GluPho Bifunctional glucose-6-phosphate 1-dehydrogenase/6-phosphogluconolactonase, Plasmodium falciparum [Q8IKU0]

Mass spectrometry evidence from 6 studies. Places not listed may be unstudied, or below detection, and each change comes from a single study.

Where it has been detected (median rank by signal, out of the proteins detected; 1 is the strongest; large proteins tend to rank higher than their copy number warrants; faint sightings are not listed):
• asexual blood stage (Plasmodium falciparum with Homo sapiens) [rank 540 of 5900 (1 study)]
• stage V gametocytes [rank 350 of 2300 (1 study)]
• ookinetes [rank 300 of 1400 (1 study)]
• gametocytes [rank 670 of 3300 (2 studies, 360 to 980)]
• cultured cells [rank 720 of 3800 (2 studies, 520 to 910)]